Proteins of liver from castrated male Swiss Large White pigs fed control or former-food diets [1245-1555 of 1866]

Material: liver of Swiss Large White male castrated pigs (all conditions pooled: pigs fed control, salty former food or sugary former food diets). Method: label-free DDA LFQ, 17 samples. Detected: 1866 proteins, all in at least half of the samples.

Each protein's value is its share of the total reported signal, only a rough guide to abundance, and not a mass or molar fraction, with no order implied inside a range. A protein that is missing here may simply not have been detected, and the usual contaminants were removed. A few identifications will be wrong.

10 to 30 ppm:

| gene | protein id | protein name |
| --- | --- | --- |
| A0A286ZRK0 | A0A286ZRK0 | Thymopoietin |
| A0A286ZSX6 | A0A286ZSX6 | Ig-like domain-containing protein |
| A0A287ADR1 | A0A287ADR1 | Glutathione S-transferase |
| A0A287AFM5 | A0A287AFM5 | Ig-like domain-containing protein |
| A0A287AY31 | A0A287AY31 | Uncharacterized protein |
| A0A8W4FGT8 | A0A8W4FGT8 | HNRNPH1 |
| A0A8W4FIN8 | A0A8W4FIN8 | Ig-like domain-containing protein |
| AACS | A0A5G2QUK6 | Acetoacetyl-CoA synthetase |
| ABCC3 | A0A5G2R2F8 | ABC-type glutathione-S-conjugate transporter |
| ABCE1 | A0A5K1V8K4 | ATP binding cassette subfamily E member 1 |
| ACLY | F1S0N2 | ATP-citrate synthase |
| ACMSD | F1S0C2 | 2-amino-3-carboxymuconate-6-semialdehyde decarboxylase |
| ACSL3 | A0A287B8R8 | Acyl-CoA synthetase long chain family member 3 |
| ACSM3 | F1RPB1 | Acyl-CoA synthetase medium chain family member 3 |
| ACSM5 | I3L882 | Acyl-CoA synthetase medium chain family member 5 |
| ADIPOQ | Q6PP07 | Adiponectin |
| ADPRS | F1SV59 | ADP-ribosylserine hydrolase |
| AIMP1 | A0A8W4FCS5 | Aminoacyl tRNA synthetase complex interacting multifunctional protein 1 |
| AKR1B1 | P80276 | Aldo-keto reductase family 1 member B1 |
| ANP32B | A0A5G2R0F9 | Acidic leucine-rich nuclear phosphoprotein 32 family member |
| AP2A2 | F1RZ02 | AP-2 complex subunit alpha |
| APEX1 | A0A287BTC2 | DNA-(apurinic or apyrimidinic site) endonuclease |
| APOC3 | P27917 | Apolipoprotein C-III |
| ARF4 | A0A5G2R3T3 | ADP-ribosylation factor |
| ARHGDIB | A0A287B0I3 | Rho GDP dissociation inhibitor beta |
| ASMTL | A0A287A024 | Acetylserotonin O-methyltransferase like |
| ASPH | I3LIP6 | Aspartate beta-hydroxylase |
| ASPN | F1SUE4 | Asporin |
| ASRGL1 | A0A5G2QQ19 | Isoaspartyl peptidase/L-asparaginase |
| ATL2 | A0A8W4FA68 | Atlastin GTPase 2 |
| ATP5IF1 | Q29307 | ATPase inhibitor, mitochondrial |
| AUP1 | F1SNV5 | AUP1 lipid droplet regulating VLDL assembly factor |
| BAG3 | F1S415 | BAG cochaperone 3 |
| BTF3 | F2Z5H8 | Transcription factor BTF3 |
| BTF3L4 | A0A287BEU1 | Transcription factor BTF3 |
| C15H2orf72 | F1SMX1 | Chromosome 15 C2orf72 homolog |
| C1QBP | A0A286ZUP1 | Complement component 1 Q subcomponent-binding protein, mitochondrial |
| C8A | F1S788 | Complement C8 alpha chain |
| C8G | A0A287AFQ4 | Complement C8 gamma chain |
| CALM2 | F2Z5G3 | Calmodulin 2 |
| CAMK2D | Q95266 | Calcium/calmodulin-dependent protein kinase type II subunit delta |
| CAPN1 | P35750 | Calpain-1 catalytic subunit |
| CAPNS1 | P04574 | Calpain small subunit 1 |
| CASP3 | Q95ND5 | Caspase-3 |
| CASP6 | F1S131 | Caspase 6 |
| CAST | P12675 | Calpastatin |
| CCS | Q6PWT7 | Copper chaperone for superoxide dismutase |
| CD14 | A2SW51 | Monocyte differentiation antigen CD14 |
| CD163 | Q2VL90 | Scavenger receptor cysteine-rich type 1 protein M130 |
| CD47 | Q9GKE8 | Leukocyte surface antigen CD47 |
| CDH1 | A0A287BPL8 | Cadherin 1 |
| CDK5RAP3 | F1RWH6 | CDK5 regulatory subunit associated protein 3 |
| CFI | A0A287AQ20 | Complement factor I |
| CGN | A0A287AXZ5 | Cingulin |
| CHCHD2 | F1RIU9 | Coiled-coil-helix-coiled-coil-helix domain containing 2 |
| CHCHD3 | A0A287AC97 | Coiled-coil-helix-coiled-coil-helix domain containing 3 |
| CHMP4B | F1S4Z2 | Charged multivesicular body protein 4B |
| CHPT1 | A0A287B7T8 | Choline phosphotransferase 1 |
| CISD2 | F1S108 | CDGSH iron-sulfur domain-containing protein 2 |
| CLEC3B | F1SRC8 | C-type lectin domain family 3 member B |
| CLEC4G | A0A480TFI7 | C-type lectin domain family 4 member G |
| CLIC1 | A0A287B2P1 | Chloride intracellular channel protein |
| CLUH | A0A287B4U2 | Clustered mitochondria protein homolog |
| CNN1 | Q08092 | Calponin-1 |
| CNPY3 | A5GFQ5 | Protein canopy homolog 3 |
| COL12A1 | A0A5G2QHA4 | Collagen type XII alpha 1 chain |
| COL1A1 | A0A287BLD2 | Collagen type I alpha 1 chain |
| COPE | F1S7E1 | Coatomer subunit epsilon |
| COPS3 | A0A287AZA3 | COP9 signalosome subunit 3 |
| COPS4 | A7Y521 | COP9 signalosome complex subunit 4 |
| COPZ1 | A0A287AWH8 | Coatomer subunit zeta |
| COQ8A | A0A287B895 | Coenzyme Q8A |
| COQ9 | A0A5G2QS58 | Ubiquinone biosynthesis protein |
| CORO1A | I3LR17 | Coronin |
| COX7A2L | A0A5G2QQF0 | Cytochrome c oxidase subunit 7A2 like |
| CPNE3 | A0A287A5A7 | Copine 3 |
| CPPED1 | A0A5G2QI52 | Serine/threonine-protein phosphatase CPPED1 |
| CPT1A | A0A8W4FPD1 | carnitine O-palmitoyltransferase |
| CRK | A0A5G2R6V9 | CRK proto-oncogene, adaptor protein |
| CTSC | A0A8W4FNZ3 | Dipeptidyl peptidase 1 |
| CTTN | A0A287BKR0 | Cortactin |
| CYP4A25 | Q8SPK0 | Cytochrome P450 4A25 |
| CZIB | F1S765 | CXXC motif containing zinc binding protein |
| D2HGDH | A0A287B6H6 | D-2-hydroxyglutarate dehydrogenase |
| DAD1 | Q29036 | Dolichyl-diphosphooligosaccharide--protein glycosyltransferase subunit DAD1 |
| DAZAP1 | I3LB68 | DAZ associated protein 1 |
| DDO | A3KCL7 | D-aspartate oxidase |
| DDRGK1 | A0A287BPF3 | DDRGK domain-containing protein 1 |
| DECR2 | A0A287BS11 | Peroxisomal 2,4-dienoyl-CoA reductase [(3E)-enoyl-CoA-producing] |
| DERL1 | A0A287BBB9 | Derlin |
| DHCR24 | I3LM80 | 24-dehydrocholesterol reductase |
| DNAJA1 | F1SE73 | DnaJ heat shock protein family (Hsp40) member A1 |
| DNAJB1 | F1SCF5 | DnaJ heat shock protein family (Hsp40) member B1 |
| DNAJB11 | F1SFJ8 | DnaJ heat shock protein family (Hsp40) member B11 |
| DNM2 | F1S593 | dynamin GTPase |
| DSTN | P60982 | Destrin |
| EEA1 | A0A8W4FG30 | Early endosome antigen 1 |
| EFHD2 | F1SUW3 | EF-hand domain family member D2 |
| EIF1 | F2Z553 | Eukaryotic translation initiation factor 1 |
| EIF2S1 | A0A287A096 | Eukaryotic translation initiation factor 2 subunit 1 |
| EIF2S2 | F1S4Y8 | Eukaryotic translation initiation factor 2 subunit beta |
| EIF3J | A0A5G2R3H6 | Eukaryotic translation initiation factor 3 subunit J |
| EIF4B | A0A287AT83 | Eukaryotic translation initiation factor 4B |
| EIF5 | A0A287A7Q7 | Eukaryotic translation initiation factor 5 |
| EMILIN1 | F1SDQ5 | Elastin microfibril interfacer 1 |
| ENPP1 | A0A287AT99 | Ectonucleotide pyrophosphatase/phosphodiesterase 1 |
| ENTPD5 | A0A287A7E8 | Ectonucleoside triphosphate diphosphohydrolase 5 (inactive) |
| EPB41 | F1STL6 | Protein 4.1 |
| EPB41L2 | F1S3M9 | Band 4.1-like protein 2 isoform a |
| ERGIC1 | A0A5G2QRC0 | Endoplasmic reticulum-Golgi intermediate compartment protein |
| ERH | A0A8W4FDJ4 | Enhancer of rudimentary homolog |
| ERO1A | B6CVD7 | ERO1-like protein alpha |
| EZR | F1SB42 | Ezrin |
| F12 | O97507 | Coagulation factor XII |
| F13A1 | K7GQL2 | Coagulation factor XIII A chain |
| F1SR80 | F1SR80 | Tubulin alpha chain |
| F1SSA6 | F1SSA6 | Myosin motor domain-containing protein |
| FABP3 | O02772 | Fatty acid-binding protein, heart |
| FADS1 | A0A8X9AEJ5 | Fatty acid desaturase 1 |
| FAF2 | A0A286ZMY6 | FAS-associated factor 2 |
| FAM162A | A0A8W4F9V7 | Family with sequence similarity 162 member A |
| FBL | A0A8W4FLP9 | Fibrillarin |
| FBLN1 | F1SM61 | Fibulin-1 |
| FDXR | F1RV70 | NADPH:adrenodoxin oxidoreductase, mitochondrial |
| FGGY | A0A287A313 | FGGY carbohydrate kinase domain containing |
| FHL1 | K7GLQ8 | Four and a half LIM domains 1 |
| FN3K | F1S006 | protein-ribulosamine 3-kinase |
| FUS | A0A8W4FI45 | FUS RNA binding protein |
| G3BP1 | F1RQB6 | G3BP stress granule assembly factor 1 |
| G6PD | A0A8W4FNL6 | Glucose-6-phosphate 1-dehydrogenase |
| GAA | F1RZ82 | Alpha glucosidase |
| GLRX3 | F1SDJ8 | Glutaredoxin 3 |
| GLS2 | F1SLB4 | glutaminase |
| GNAS | P29797 | Guanine nucleotide-binding protein G(s) subunit alpha |
| GORASP2 | A0A5G2QDE7 | Golgi reassembly stacking protein 2 |
| GSPT1 | A0A287AMP7 | G1 to S phase transition 1 |
| HMGB2 | P17741 | High mobility group protein B2 |
| HSPB6 | F1RM62 | Heat shock protein family B (small) member 6 |
| HTRA2 | A0A287A6X5 | HtrA serine peptidase 2 |
| I3LCP8 | I3LCP8 | Serpin domain-containing protein |
| IDH3A | A0A286ZQY6 | Isocitrate dehydrogenase (NAD(+)) 3 catalytic subunit alpha |
| IMPA1 | O77591 | Inositol monophosphatase 1 |
| IPO5 | A0A5G2RIC0 | Importin 5 |
| IST1 | A0A286ZZ18 | IST1 homolog |
| JCHAIN | A0A287BEC0 | Joining chain of multimeric IgA and IgM |
| KARS1 | F1S458 | Lysine--tRNA ligase |
| KLKB1 | F1RZN7 | Kallikrein B1 |
| KNG1 | A0A5G2Q763 | Kininogen 1 |
| KRAS | I3LCQ9 | GTPase KRas isoform X2 |
| L2HGDH | A0A287A9Z2 | L-2-hydroxyglutarate dehydrogenase |
| LGALS9 | A0A286ZVE5 | Galectin |
| LIMA1 | B0KYV5 | LIM domain and actin-binding protein 1 |
| LIMS2 | A0A5G2QR54 | LIM and senescent cell antigen-like-containing domain protein |
| LOC100127131 | A0A5G2RB77 | Tubulin alpha chain |
| LOC100519130 | I3L629 | Peptidase M20 dimerisation domain-containing protein |
| LOC100738684 | A0A286ZJU5 | Malignant T-cell-amplified sequence |
| LOC110256480 | A0A8W4FQ44 | Carbonyl reductase (NADPH) |
| LOC110257570 | A0A287ABA9 | TRPM8 channel-associated factor 2 isoform X1 |
| LRPPRC | I3LIC2 | Leucine rich pentatricopeptide repeat containing |
| LSM2 | A5A8V8 | U6 snRNA-associated Sm-like protein LSm2 |
| LYZ | P12069 | Lysozyme C-3 |
| MAGT1 | A0A5G2QI55 | Magnesium transporter 1 |
| MAN2B1 | F1SEY1 | Alpha-mannosidase |
| MAP4 | A0A287B5L5 | Microtubule-associated protein |
| MAPK1 | A0A8W4FG96 | Mitogen-activated protein kinase |
| MIX23 | A0A5G2R9I4 | Protein MIX23 |
| MMAB | F1RIS6 | Metabolism of cobalamin associated B |
| MOGAT1 | A0A8W4FFM2 | Acyltransferase |
| MRI1 | F1SD78 | Methylthioribose-1-phosphate isomerase |
| MRPS36 | A0A5G2QU45 | Mitochondrial ribosomal protein S36 |
| MTCH1 | A0A5G2R805 | Mitochondrial carrier 1 |
| MTHFS | A0A287BMU8 | 5-formyltetrahydrofolate cyclo-ligase |
| MVD | A0A287A225 | Diphosphomevalonate decarboxylase |
| MVP | I3LQ79 | Major vault protein |
| MYL9 | P29269 | Myosin regulatory light polypeptide 9 |
| NAGLU | A0A5G2QHV1 | N-acetyl-alpha-glucosaminidase |
| NAMPT | Q52I78 | Nicotinamide phosphoribosyltransferase |
| NARS1 | F1S1X3 | asparagine--tRNA ligase |
| NDUFA11 | I3LGM4 | NADH dehydrogenase [ubiquinone] 1 alpha subcomplex subunit 11 |
| NDUFA12 | F1SQP4 | NADH dehydrogenase [ubiquinone] 1 alpha subcomplex subunit 12 |
| NDUFA13 | F1S6Q1 | NADH dehydrogenase [ubiquinone] 1 alpha subcomplex subunit 13 |
| NDUFA2 | F1RGE3 | NADH dehydrogenase [ubiquinone] 1 alpha subcomplex subunit 2 |
| NDUFA7 | A0A8W4F7N8 | NADH dehydrogenase [ubiquinone] 1 alpha subcomplex subunit 7 |
| NDUFA8 | F1SLR1 | NADH dehydrogenase [ubiquinone] 1 alpha subcomplex subunit 8 |
| NDUFB10 | I3LDC3 | NADH dehydrogenase [ubiquinone] 1 beta subcomplex subunit 10 |
| NDUFB4 | A0A5G2QVR1 | NADH dehydrogenase [ubiquinone] 1 beta subcomplex subunit 4 |
| NDUFC2 | A0A480JRW3 | NADH dehydrogenase [ubiquinone] 1 subunit C2 |
| NDUFS6 | F1S031 | NADH dehydrogenase [ubiquinone] iron-sulfur protein 6, mitochondrial |
| NDUFV2 | F1SM98 | NADH dehydrogenase [ubiquinone] flavoprotein 2, mitochondrial |
| NEBL | A0A8W4FA88 | Nebulette |
| NME1 | A0A287AS29 | Nucleoside diphosphate kinase |
| NMRK1 | A0A287AKL1 | Nicotinamide riboside kinase 1 |
| NNMT | F1SM63 | Nicotinamide N-methyltransferase |
| NOP56 | I3LB64 | NOP56 ribonucleoprotein |
| NQO1 | F1S395 | NAD(P)H quinone dehydrogenase 1 |
| NSF | F1RRS3 | Vesicle-fusing ATPase |
| NUDC | A0A287B8R2 | Nuclear migration protein nudC |
| NUDT9 | A0A8W4FNB4 | Nudix hydrolase 9 |
| NUMA1 | F1SUX4 | Nuclear mitotic apparatus protein 1 |
| NUTF2 | A0A287A021 | Nuclear transport factor 2 |
| OPA1 | A0A287AAF5 | Dynamin-like 120 kDa protein, mitochondrial |
| OSTF1 | Q8MJ49 | Osteoclast-stimulating factor 1 |
| OTUB1 | C5H0C6 | Ubiquitin thioesterase |
| PAFAH1B2 | A0A287ALL0 | Platelet activating factor acetylhydrolase 1b catalytic subunit 2 |
| PARVA | A0A5G2QCR7 | Parvin alpha |
| PCYT2 | A0A5G2R685 | ethanolamine-phosphate cytidylyltransferase |
| PDIA5 | F1SQ40 | Protein disulfide isomerase family A member 5 |
| PEX3 | A0A287B530 | Peroxisomal assembly protein PEX3 |
| PF4 | P30034 | Platelet factor 4 |
| PLIN4 | F1S7K4 | Perilipin 4 |
| PLS1 | A0A287APD4 | Plastin 1 |
| PMVK | Q29081 | Phosphomevalonate kinase |
| POLDIP2 | I3LMX3 | DNA polymerase delta interacting protein 2 |
| PPM1B | A0A8W4FB34 | protein-serine/threonine phosphatase |
| PPP1R16A | A0A287BMB4 | alanine transaminase |
| PRKACA/PRKACB | P36887 | cAMP-dependent protein kinase catalytic subunit alpha |
| PRKAR1A | P07802 | cAMP-dependent protein kinase type I-alpha regulatory subunit |
| PRKAR2A | A0A287AEK2 | Protein kinase cAMP-dependent type II regulatory subunit alpha |
| PRPSAP2 | A0A287BFW1 | Phosphoribosyl pyrophosphate synthetase associated protein 2 |
| PSMB7 | A1XQU1 | Proteasome subunit beta type-7 |
| PSMD12 | A0A480SMR6 | 26S proteasome non-ATPase regulatory subunit 12 |
| PSMD14 | F1RPQ3 | Proteasome 26S subunit, non-ATPase 14 |
| PSMD6 | F1SGF1 | Proteasome 26S subunit, non-ATPase 6 |
| PSMD9 | A0A286ZLP7 | 26S proteasome non-ATPase regulatory subunit 9 |
| PTPA | A0A287BT03 | Serine/threonine-protein phosphatase 2A activator |
| PYCR3 | A0A287A3W3 | Pyrroline-5-carboxylate reductase |
| RAB5B | A0A286ZS27 | RAB5B, member RAS oncogene family |
| RAD23B | A0A8W4FJS5 | UV excision repair protein RAD23 |
| RAP1A | A0A8W4F858 | small monomeric GTPase |
| RARS1 | F1RR89 | Arginine--tRNA ligase, cytoplasmic |
| RBBP4 | A0A5K1VU58 | Histone-binding protein RBBP4 |
| RBP1 | A0A8W4FKP9 | Retinol binding protein 1 |
| RETN | Q6QR67 | Resistin |
| RHOC | A0A5G2QN15 | Ras homolog family member C |
| RMDN1 | A0A287AMF3 | Regulator of microtubule dynamics 1 |
| RMDN2 | A0A287BQ54 | Regulator of microtubule dynamics 2 |
| RNF114 | Q6J1I8 | E3 ubiquitin-protein ligase RNF114 |
| RUVBL1 | F1SPF6 | RuvB-like helicase |
| SCARB1 | Q8SQC1 | Scavenger receptor class B member 1 |
| SCARB2 | A0A5G2QG17 | Scavenger receptor class B member 2 |
| SCFD1 | A0A5G2R2F3 | Sec1 family domain containing 1 |
| SCPEP1 | A0A286ZPM8 | Carboxypeptidase |
| SDHD | A5GZW8 | Succinate dehydrogenase [ubiquinone] cytochrome b small subunit, mitochondrial |
| SEC24D | F1S155 | SEC24 homolog D, COPII coat complex component |
| SEC62 | I3LND2 | Translocation protein SEC62 |
| SEC63 | A0A287A4V9 | SEC63 homolog, protein translocation regulator |
| SELENOO | A0A5G2Q861 | Selenoprotein O |
| SEPHS1 | A0A286ZVF7 | selenide, water dikinase |
| SERPINB9 | A0A5G2R6M7 | Serpin family B member 9 |
| SERPIND1 | A0A481BLI9 | Heparin cofactor 2 |
| SERPINF1 | Q0PM28 | Pigment epithelium-derived factor |
| SERPINF2 | A0A5G2RFF8 | Serpin family F member 2 |
| SGPL1 | A0A287ARS0 | Sphingosine-1-phosphate lyase 1 |
| SGTA | A0A8W4FI67 | Small glutamine rich tetratricopeptide repeat co-chaperone alpha |
| SIRT2 | A0A8W4FL43 | Sirtuin 2 |
| SIRT5 | A0A287AF07 | NAD-dependent protein deacylase sirtuin-5, mitochondrial |
| SLC22A1 | Q863T6 | Solute carrier family 22 member 1 |
| SLC22A18 | A0A5G2QPZ1 | Solute carrier family 22 member 18 |
| SLC22A7 | Q1RPP5 | Solute carrier family 22 member 7 |
| SLC25A21 | A0A287BCR8 | Solute carrier family 25 member 21 |
| SLC37A4 | K9IVK4 | Solute carrier family 37 (Glucose-6-phosphate transporter), member 4 |
| SLC39A14 | A0A8W4FNC3 | Solute carrier family 39 member 14 |
| SMS | K7GLP9 | Spermine synthase |
| SNRPD2 | A0A287BQU7 | Small nuclear ribonucleoprotein Sm D2 |
| SNRPE | A1XQR9 | Small nuclear ribonucleoprotein E |
| SNRPN | I3LBT8 | Small nuclear ribonucleoprotein-associated protein |
| SOD3 | I3LUD1 | Superoxide dismutase |
| SORBS1 | A0A287BPJ8 | Sorbin and SH3 domain containing 1 |
| SPCS2 | F1SUP2 | Signal peptidase complex subunit 2 |
| SPCS3 | A0A287BQE3 | Signal peptidase complex subunit 3 |
| SPRYD4 | I3L9T3 | SPRY domain containing 4 |
| SQLE | A0A287BNK0 | Squalene monooxygenase |
| SRP68 | A0A5G2RD86 | Signal recognition particle subunit SRP68 |
| SRPRA | A0A5G2RH65 | SRP receptor subunit alpha |
| SRSF1 | Q3YLA6 | Serine/arginine-rich splicing factor 1 |
| ST6GAL1 | A0A286ZSQ8 | ST6 beta-galactoside alpha-2,6-sialyltransferase 1 |
| STAB2 | F1SRK1 | Stabilin 2 |
| STEAP3 | A0A287AW93 | STEAP3 metalloreductase |
| STIM1 | F1SUZ4 | Stromal interaction molecule 1 |
| STRAP | A0A480YLE4 | Serine-threonine kinase receptor-associated protein |
| SUGCT | A0A5G2R488 | Succinyl-CoA:glutarate-CoA transferase |
| SUMO3 | A0A287AD21 | Small ubiquitin-related modifier |
| TBL2 | A0A286ZQL1 | Transducin beta like 2 |
| THBS1 | F1SS26 | Thrombospondin 1 |
| THNSL2 | I3L5P4 | Threonine synthase like 2 |
| THRAP3 | F1SV47 | Thyroid hormone receptor associated protein 3 |
| TJP1 | A0A287AHM9 | Tight junction protein 1 |
| TMCO1 | C5HGF3 | Calcium load-activated calcium channel |
| TMLHE | F1RZS1 | Trimethyllysine dioxygenase, mitochondrial |
| TMOD3 | A0A8W4FMR9 | Tropomodulin 3 |
| TMX1 | A0A8W4FF23 | Thioredoxin related transmembrane protein 1 |
| TNFRSF6 | Q56VC2 | FAS-associated death domain protein |
| TOMM40 | A0A5G2QU51 | Translocase of outer mitochondrial membrane 40 |
| TPK1 | F1SAD1 | Thiamin pyrophosphokinase 1 |
| TRA2B | A0A5G2QFH4 | Transformer 2 beta homolog |
| TSFM | A0A5G2QFS9 | Elongation factor Ts, mitochondrial |
| TSN | F1RXY7 | Translin |
| TXN2 | A0A8W4FFX8 | Thioredoxin 2 |
| TXNL1 | A0A287BP50 | Thioredoxin like 1 |
| U2AF1 | A0A287AJB4 | Splicing factor U2AF 35 kDa subunit isoform X1 |
| UBA5 | A0A5G2QWK3 | Ubiquitin-like modifier-activating enzyme 5 |
| UBA6 | A0A287AV00 | Gonadotropin-releasing hormone receptor |
| UCHL3 | Q06AB3 | Ubiquitin carboxyl-terminal hydrolase isozyme L3 |
| UFL1 | F1RY04 | E3 UFM1-protein ligase 1 |
| UQCRQ | F1RI18 | Cytochrome b-c1 complex subunit 8 |
| UROD | F1S365 | Uroporphyrinogen decarboxylase |
| USP14 | I3LIN5 | Ubiquitin carboxyl-terminal hydrolase |
| VAMP3 | A0A287BEC7 | Vesicle associated membrane protein 3 |
| VPS26A | A0A5G2R839 | VPS26, retromer complex component A |
| VPS29 | A0A5G2QIE0 | Vacuolar protein sorting-associated protein 29 |
| VWF | Q28833 | von Willebrand factor |